Homeobox protein CDX-1 (Cdx1) in Mus musculus

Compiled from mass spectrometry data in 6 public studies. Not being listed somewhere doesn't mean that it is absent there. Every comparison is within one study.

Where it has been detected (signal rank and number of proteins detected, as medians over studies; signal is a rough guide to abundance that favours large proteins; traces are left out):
- colon epithelium (Mus musculus with Citrobacter rodentium): no. 2900 of 6300 (1 study)
- intestinal crypts: no. 2400 of 4100 (1 study)
- intestinal epithelial cells: no. 3300 of 7300 (1 study)
- colon epithelial cells: no. 4100 of 6800 (1 study)
- colon: no. 5400 of 9400 (2 studies, 4600 to 6100)